Zymomonas mobilis ZMO1177 – Regulatory protein VirG

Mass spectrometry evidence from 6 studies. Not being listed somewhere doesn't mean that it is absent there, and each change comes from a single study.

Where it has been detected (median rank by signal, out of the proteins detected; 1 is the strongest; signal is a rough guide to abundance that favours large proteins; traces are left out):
  cultured cells [no. 640 of 1500 (6 studies, 580 to 730)]

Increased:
  cellobiose-adapted growth vs glucose growth — cell pellets of Zymomonas mobilis ZM4 expressing Caulobacter crescentus glycosyl hydrolase GH3 — 1.8-fold (n=3)
  100% hydrolysate vs minimal medium — Zymomonas mobilis ZM4 cultures grown anaerobically — 1.5-fold (n=3)
  0.3 M ethanol vs untreated minimal medium — Zymomonas mobilis ZM4 cultures grown anaerobically — 1.5-fold (n=3)
  0.6 M ethanol vs untreated minimal medium — Zymomonas mobilis ZM4 cultures grown anaerobically — 1.6-fold (n=3)
  0.8 M ethanol vs untreated minimal medium — Zymomonas mobilis ZM4 cultures grown anaerobically — 1.6-fold (n=3)
  0.15 M isobutanol vs untreated minimal medium — Zymomonas mobilis ZM4 cultures grown anaerobically — 1.6-fold (n=4)